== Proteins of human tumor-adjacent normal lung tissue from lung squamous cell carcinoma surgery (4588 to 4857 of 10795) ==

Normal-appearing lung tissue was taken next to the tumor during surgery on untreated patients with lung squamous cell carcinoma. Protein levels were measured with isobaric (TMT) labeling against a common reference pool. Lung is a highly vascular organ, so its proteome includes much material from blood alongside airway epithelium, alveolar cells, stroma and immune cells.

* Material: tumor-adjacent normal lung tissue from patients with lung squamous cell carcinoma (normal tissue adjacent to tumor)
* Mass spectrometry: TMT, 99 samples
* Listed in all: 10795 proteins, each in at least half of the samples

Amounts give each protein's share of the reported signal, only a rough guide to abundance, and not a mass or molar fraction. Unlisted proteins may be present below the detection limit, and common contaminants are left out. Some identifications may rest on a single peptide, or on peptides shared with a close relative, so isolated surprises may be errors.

Serpin B13 (SERPINB13): 24 ppm; Serine/threonine-protein kinase D2 (PRKD2): 24 ppm; Elongator complex protein 2 (ELP2): 24 ppm; Spliceosome-associated protein CWC27 homolog (CWC27): 24 ppm; Alpha-mannosidase 2 (MAN2A1): 24 ppm; Disco-interacting protein 2 homolog A (DIP2A): 24 ppm; F-box/WD repeat-containing protein 8 (FBXW8): 24 ppm; Synaptotagmin-like protein 2 (SYTL2): 24 ppm; Myotubularin-related protein 12 (MTMR12): 24 ppm; Alpha- and gamma-adaptin-binding protein p34 (AAGAB): 24 ppm; Dynein axonemal assembly factor 10 (DNAAF10): 24 ppm; TRAF family member-associated NF-kappa-B activator (TANK): 24 ppm; Rho GTPase-activating protein 27 (ARHGAP27): 24 ppm; Tetraspanin-14 (TSPAN14): 24 ppm; Nuclear transcription factor Y subunit gamma (NFYC): 24 ppm; COMM domain-containing protein 8 (COMMD8): 24 ppm; AT-rich interactive domain-containing protein 1A (ARID1A): 24 ppm; Nuclear cap-binding protein subunit 3 (NCBP3): 24 ppm; AN1-type zinc finger protein 1 (ZFAND1): 24 ppm; Transmembrane protein 100 (TMEM100): 24 ppm.
Myocardin-related transcription factor B (MRTFB): 24 ppm; Ribosomal RNA small subunit methyltransferase NEP1 (EMG1): 24 ppm; Coiled-coil domain-containing protein 141 (CCDC141): 24 ppm, found in 94 of 99; tRNA (adenine(58)-N(1))-methyltransferase catalytic subunit TRMT61A (TRMT61A): 24 ppm; Rho GTPase-activating protein 9 (ARHGAP9): 24 ppm; ATP-dependent clpX-like chaperone, mitochondrial (CLPX): 24 ppm; ADP-ribosylation factor-like protein 2-binding protein (ARL2BP): 24 ppm; Transmembrane channel-like protein 5 (TMC5): 24 ppm; Autophagy-related protein 16-1 (ATG16L1): 24 ppm; Ras and Rab interactor 3 (RIN3): 24 ppm; 28S rRNA (cytosine-C(5))-methyltransferase (NSUN5): 24 ppm; Cytosolic phospholipase A2 (PLA2G4A): 24 ppm; Rho GTPase-activating protein 21 (ARHGAP21): 24 ppm; Large ribosomal subunit protein bL17m (MRPL17): 24 ppm; AP-5 complex subunit sigma-1 (AP5S1): 23 ppm; Phosphoserine phosphatase (PSPH): 23 ppm; L-selectin (SELL): 23 ppm; BMP-2-inducible protein kinase (BMP2K): 23 ppm; Armadillo repeat-containing protein 6 (ARMC6): 23 ppm; Mesoderm induction early response protein 1 (MIER1): 23 ppm.
Protein unc-119 homolog B (UNC119B): 23 ppm; Large ribosomal subunit protein bL9m (MRPL9): 23 ppm; SR-related and CTD-associated factor 8 (SCAF8): 23 ppm; Exosome complex component CSL4 (EXOSC1): 23 ppm; ABC-type organic anion transporter ABCA8 (ABCA8): 23 ppm; Stromal cell-derived factor 1 (CXCL12): 23 ppm; Small ribosomal subunit protein mS27 (MRPS27): 23 ppm; Large subunit GTPase 1 homolog (LSG1): 23 ppm; Acyl-coenzyme A diphosphatase NUDT19 (NUDT19): 23 ppm; Immunoglobulin kappa variable 1-27 (IGKV1-27): 23 ppm; Tetratricopeptide repeat protein 28 (TTC28): 23 ppm; RAC-beta serine/threonine-protein kinase (AKT2): 23 ppm; Rho GTPase-activating protein 24 (ARHGAP24): 23 ppm; E3 ubiquitin-protein ligase RNF181 (RNF181): 23 ppm; Receptor-type tyrosine-protein phosphatase mu (PTPRM): 23 ppm; Protein FAM193A (FAM193A): 23 ppm; OTU domain-containing protein 4 (OTUD4): 23 ppm; WD repeat domain phosphoinositide-interacting protein 2 (WIPI2): 23 ppm; Probable ATP-dependent RNA helicase DDX41 (DDX41): 23 ppm; 60S ribosomal export protein NMD3 (NMD3): 23 ppm.
MICOS complex subunit MIC27 (APOOL): 23 ppm; PHD finger protein 14 (PHF14): 23 ppm; CDGSH iron-sulfur domain-containing protein 3, mitochondrial (CISD3): 23 ppm; WD repeat-containing protein 47 (WDR47): 23 ppm; E3 ubiquitin-protein ligase RING2 (RNF2): 23 ppm; Mitochondrial glutamate carrier 1 (SLC25A22): 23 ppm; Glucosamine 6-phosphate N-acetyltransferase (GNPNAT1): 23 ppm; Death-associated protein kinase 2 (DAPK2): 23 ppm; Ubiquitin-conjugating enzyme E2 J1 (UBE2J1): 23 ppm; Epithelial splicing regulatory protein 2 (ESRP2): 23 ppm; Eukaryotic translation initiation factor 1A, X-chromosomal (EIF1AX): 23 ppm, found in 90 of 99; Trafficking protein particle complex subunit 4 (TRAPPC4): 23 ppm; Splicing regulator SDE2 (SDE2): 23 ppm; PAX3- and PAX7-binding protein 1 (PAXBP1): 23 ppm; Tetratricopeptide repeat protein 9C (TTC9C): 23 ppm; Receptor tyrosine-protein kinase erbB-2 (ERBB2): 23 ppm; Iron-sulfur cluster assembly factor IBA57, mitochondrial (IBA57): 23 ppm; Protein SCO2 homolog, mitochondrial (SCO2): 23 ppm; 2'-5'-oligoadenylate synthase 1 (OAS1): 23 ppm; Protein arginine N-methyltransferase 6 (PRMT6): 23 ppm.
Deoxynucleotidyltransferase terminal-interacting protein 1 (DNTTIP1): 23 ppm; Integrator complex subunit 10 (INTS10): 23 ppm; Transmembrane protein 126A (TMEM126A): 23 ppm; Phospholipid-transporting ATPase ABCA1 (ABCA1): 23 ppm; Proteasome assembly chaperone 1 (PSMG1): 23 ppm; FLYWCH family member 2 (FLYWCH2): 23 ppm; Mortality factor 4-like protein 1 (MORF4L1): 23 ppm; 1-acyl-sn-glycerol-3-phosphate acyltransferase epsilon (AGPAT5): 23 ppm; Myomegalin (PDE4DIP): 23 ppm; Nuclear receptor coactivator 7 (NCOA7): 23 ppm; TYRO protein tyrosine kinase-binding protein (TYROBP): 23 ppm; Transmembrane emp24 domain-containing protein 1 (TMED1): 23 ppm; Intraflagellar transport protein 81 homolog (IFT81): 23 ppm; Rho GTPase-activating protein 5 (ARHGAP5): 23 ppm; Ubiquitin-associated domain-containing protein 2 (UBAC2): 23 ppm; Pleckstrin homology domain-containing family A member 1 (PLEKHA1): 23 ppm; ATP synthase F(0) complex subunit a (MT-ATP6): 23 ppm; Large ribosomal subunit protein mL48 (MRPL48): 23 ppm; N-alpha-acetyltransferase 25, NatB auxiliary subunit (NAA25): 23 ppm; BCL2/adenovirus E1B 19 kDa protein-interacting protein 2 (BNIP2): 23 ppm.
Poly(A) RNA polymerase, mitochondrial (MTPAP): 23 ppm; TLE family member 5 (TLE5): 23 ppm; Kanadaptin (SLC4A1AP): 23 ppm; Casein kinase I isoform delta (CSNK1D): 23 ppm; Mitochondrial intermembrane space import and assembly protein 40 (CHCHD4): 23 ppm; Monofunctional C1-tetrahydrofolate synthase, mitochondrial (MTHFD1L): 23 ppm; Collagen alpha-1(II) chain (COL2A1): 23 ppm; Hamartin (TSC1): 23 ppm; Protein ecdysoneless homolog (ECD): 23 ppm; Cytochrome c oxidase subunit 7A2-like, mitochondrial (COX7A2L): 23 ppm; Ubiquitin carboxyl-terminal hydrolase 16 (USP16): 23 ppm; Maturin (MTURN): 23 ppm; Large ribosomal subunit protein mL53 (MRPL53): 23 ppm; Aladin (AAAS): 23 ppm; Bromodomain-containing protein 2 (BRD2): 23 ppm; Long-chain fatty acid transport protein 4 (SLC27A4): 23 ppm; Melanoma-associated antigen 4 (MAGEA4): 23 ppm; Structural maintenance of chromosomes protein 6 (SMC6): 23 ppm; Cell adhesion molecule CEACAM5 (CEACAM5): 23 ppm; Nucleotide triphosphate diphosphatase NUDT15 (NUDT15): 23 ppm.
Arf-GAP with SH3 domain, ANK repeat and PH domain-containing protein 2 (ASAP2): 23 ppm; Histone-lysine N-methyltransferase 2D (KMT2D): 23 ppm; Polymerase delta-interacting protein 2 (POLDIP2): 23 ppm; Transcription factor Sp3 (SP3): 23 ppm; Pre-mRNA-splicing regulator WTAP (WTAP): 23 ppm; CUB domain-containing protein 1 (CDCP1): 23 ppm; Electrogenic aspartate/glutamate antiporter SLC25A13, mitochondrial (SLC25A13): 23 ppm; Secretory carrier-associated membrane protein 4 (SCAMP4): 23 ppm; Ribosomal protein S6 kinase alpha-5 (RPS6KA5): 23 ppm; Serine/threonine-protein kinase 17B (STK17B): 23 ppm; CD99 antigen-like protein 2 (CD99L2): 23 ppm; Cyclin-dependent kinase 6 (CDK6): 23 ppm; CBP80/20-dependent translation initiation factor (CTIF): 23 ppm; Nuclear receptor 2C2-associated protein (NR2C2AP): 23 ppm; NF-kappa-B inhibitor-interacting Ras-like protein 2 (NKIRAS2): 23 ppm; Syntaxin-6 (STX6): 22 ppm; Cytochrome c oxidase assembly factor 5 (COA5): 22 ppm; Cadherin-11 (CDH11): 22 ppm; Kelch repeat and BTB domain-containing protein 11 (KBTBD11): 22 ppm; Pumilio homolog 3 (PUM3): 22 ppm.
Protein Daple (CCDC88C): 22 ppm; Decreased expression in renal and prostate cancer protein (DERPC): 22 ppm; F-box only protein 38 (FBXO38): 22 ppm; Serine/threonine-protein kinase DCLK1 (DCLK1): 22 ppm; Biogenesis of lysosome-related organelles complex 1 subunit 1 (BLOC1S1): 22 ppm; Arginine/serine-rich protein PNISR (PNISR): 22 ppm; WW domain-containing adapter protein with coiled-coil (WAC): 22 ppm; Uncharacterized protein CXorf38 (CXorf38): 22 ppm; 28S rRNA (cytosine(4447)-C(5))-methyltransferase (NOP2): 22 ppm; Interleukin-1 receptor antagonist protein (IL1RN): 22 ppm; D-beta-hydroxybutyrate dehydrogenase, mitochondrial (BDH1): 22 ppm; HLA class II histocompatibility antigen, DM alpha chain (HLA-DMA): 22 ppm; WD repeat-containing protein 13 (WDR13): 22 ppm; Sideroflexin-2 (SFXN2): 22 ppm; YTH domain-containing family protein 1 (YTHDF1): 22 ppm; E3 ubiquitin-protein ligase TRIM4 (TRIM4): 22 ppm; Zinc finger protein 318 (ZNF318): 22 ppm; SPRY domain-containing protein 7 (SPRYD7): 22 ppm; Calcineurin subunit B type 1 (PPP3R1): 22 ppm; E3 ubiquitin-protein ligase ARIH2 (ARIH2): 22 ppm.
Esterase OVCA2 (OVCA2): 22 ppm; SAP30-binding protein (SAP30BP): 22 ppm; F-box only protein 22 (FBXO22): 22 ppm; ATP-dependent zinc metalloprotease YME1L1 (YME1L1): 22 ppm; Putative monooxygenase p33MONOX (KIAA1191): 22 ppm; Calcium-binding and coiled-coil domain-containing protein 1 (CALCOCO1): 22 ppm; Recombining binding protein suppressor of hairless (RBPJ): 22 ppm; PHD finger protein 3 (PHF3): 22 ppm; Ras-responsive element-binding protein 1 (RREB1): 22 ppm; Steroid receptor RNA activator 1 (SRA1): 22 ppm; Semaphorin-4D (SEMA4D): 22 ppm; BLOC-1-related complex subunit 6 (BORCS6): 22 ppm; Catechol O-methyltransferase domain-containing protein 1 (COMTD1): 22 ppm; Protocadherin-1 (PCDH1): 22 ppm; AP-1 complex subunit mu-2 (AP1M2): 22 ppm; Cyclin-L1 (CCNL1): 22 ppm; Integrator complex subunit 2 (INTS2): 22 ppm; Intraflagellar transport protein 25 homolog (IFT25): 22 ppm; Tuftelin-interacting protein 11 (TFIP11): 22 ppm; Large ribosomal subunit protein mL55 (MRPL55): 22 ppm.
Tectonin beta-propeller repeat-containing protein 1 (TECPR1): 22 ppm; Citramalyl-CoA lyase, mitochondrial (CLYBL): 22 ppm; Focadhesin (FOCAD): 22 ppm; Dimethyladenosine transferase (DIMT1): 22 ppm; Integrator complex subunit 9 (INTS9): 22 ppm; Lysine-specific demethylase 6A (KDM6A): 22 ppm; Trafficking protein particle complex subunit 12 (TRAPPC12): 22 ppm; BLOC-1-related complex subunit 5 (BORCS5): 22 ppm; EKC/KEOPS complex subunit TP53RK (TP53RK): 22 ppm; DNA-binding protein Ikaros (IKZF1): 22 ppm; ADP-ribosylation factor-like protein 2 (ARL2): 22 ppm; Zinc finger SWIM domain-containing protein 8 (ZSWIM8): 22 ppm; Matrix metalloproteinase-14 (MMP14): 22 ppm; Protein Njmu-R1 (C17orf75): 22 ppm; Beta-mannosidase (MANBA): 22 ppm; Target of rapamycin complex subunit LST8 (MLST8): 22 ppm; Gamma-glutamylaminecyclotransferase (GGACT): 22 ppm; Epididymis-specific alpha-mannosidase (MAN2B2): 22 ppm; UPF0461 protein C5orf24 (C5orf24): 22 ppm; Disks large homolog 3 (DLG3): 22 ppm.
Synaptojanin-1 (SYNJ1): 22 ppm; RNA demethylase ALKBH5 (ALKBH5): 22 ppm; G-patch domain and KOW motifs-containing protein (GPKOW): 22 ppm; BSD domain-containing protein 1 (BSDC1): 22 ppm; Glucocorticoid receptor (NR3C1): 22 ppm; Centrosomal protein of 120 kDa (CEP120): 22 ppm; Transducin-like enhancer protein 3 (TLE3): 22 ppm; Serine/threonine-protein phosphatase 4 regulatory subunit 3A (PPP4R3A): 22 ppm; A-kinase anchor protein 11 (AKAP11): 22 ppm; CCR4-NOT transcription complex subunit 10 (CNOT10): 22 ppm; FYVE, RhoGEF and PH domain-containing protein 2 (FGD2): 22 ppm; Proteinase-activated receptor 1 (F2R): 22 ppm, found in 50 of 99; Beta-1,3-glucosyltransferase (B3GLCT): 22 ppm; Signal peptide peptidase-like 2A (SPPL2A): 22 ppm; V-type proton ATPase subunit S1 (ATP6AP1): 22 ppm; Regulator of microtubule dynamics protein 2 (RMDN2): 22 ppm; Nicotinamide/nicotinic acid mononucleotide adenylyltransferase 1 (NMNAT1): 22 ppm; Ribonuclease K6 (RNASE6): 22 ppm; HEAT repeat-containing protein 1 (HEATR1): 22 ppm; Rab-interacting lysosomal protein (RILP): 22 ppm.
Cyclin-dependent kinase 2 (CDK2): 22 ppm; NADH dehydrogenase [ubiquinone] 1 beta subcomplex subunit 3 (NDUFB3): 22 ppm; Pre-mRNA-splicing factor CWC22 homolog (CWC22): 22 ppm; Cytohesin-4 (CYTH4): 22 ppm; Rho guanine nucleotide exchange factor 10 (ARHGEF10): 22 ppm; Carnosine N-methyltransferase (CARNMT1): 22 ppm; Death domain-containing protein CRADD (CRADD): 22 ppm; DEP domain-containing mTOR-interacting protein (DEPTOR): 22 ppm; NHS-like protein 2 (NHSL2): 22 ppm; Galectin-8 (LGALS8): 22 ppm; NHS-like protein 3 (NHSL3): 22 ppm; Kinesin light chain 1 (KLC1): 22 ppm; U3 small nucleolar RNA-associated protein 15 homolog (UTP15): 22 ppm; DNA repair protein RAD51 homolog 2 (RAD51B): 21 ppm; Limbic system-associated membrane protein (LSAMP): 21 ppm; Glutathione S-transferase A4 (GSTA4): 21 ppm; Zinc finger protein Rlf (RLF): 21 ppm; Iron-sulfur clusters transporter ABCB7, mitochondrial (ABCB7): 21 ppm; Ly6/PLAUR domain-containing protein 3 (LYPD3): 21 ppm; Probable thioesterase PNKD (PNKD): 21 ppm.
Opioid growth factor receptor-like protein 1 (OGFRL1): 21 ppm; Protein WWC2 (WWC2): 21 ppm; Guanine nucleotide-binding protein-like 3-like protein (GNL3L): 21 ppm; mRNA decay activator protein ZFP36L2 (ZFP36L2): 21 ppm; Bifunctional methylenetetrahydrofolate dehydrogenase/cyclohydrolase, mitochondrial (MTHFD2): 21 ppm; Protein kinase C theta type (PRKCQ): 21 ppm; 60S ribosome subunit biogenesis protein NIP7 homolog (NIP7): 21 ppm; WD repeat-containing protein 3 (WDR3): 21 ppm; N(4)-(beta-N-acetylglucosaminyl)-L-asparaginase (AGA): 21 ppm; Unconventional myosin-Vb (MYO5B): 21 ppm; Zinc finger MYM-type protein 3 (ZMYM3): 21 ppm; RNA-binding protein 6 (RBM6): 21 ppm; Tuberin (TSC2): 21 ppm; Condensin-2 complex subunit D3 (NCAPD3): 21 ppm; CD177 antigen (CD177): 21 ppm; Trinucleotide repeat-containing gene 6B protein (TNRC6B): 21 ppm; Glutathione S-transferase Mu 4 (GSTM4): 21 ppm; Kinesin light chain 2 (KLC2): 21 ppm; Branched-chain alpha-ketoacid dehydrogenase kinase (BCKDK): 21 ppm; DnaJ homolog subfamily A member 4 (DNAJA4): 21 ppm.
ATPase MORC2 (MORC2): 21 ppm; Kelch-like ECH-associated protein 1 (KEAP1): 21 ppm; Glutathione peroxidase 7 (GPX7): 21 ppm; Ubiquitin-like protein ATG12 (ATG12): 21 ppm; Kinesin-like protein KIF3B (KIF3B): 21 ppm; cAMP-dependent protein kinase inhibitor gamma (PKIG): 21 ppm; Guanine nucleotide exchange factor MSS4 (RABIF): 21 ppm; MAGUK p55 subfamily member 7 (MPP7): 21 ppm; Tyrosine-protein phosphatase non-receptor type 9 (PTPN9): 21 ppm; HEAT repeat-containing protein 3 (HEATR3): 21 ppm.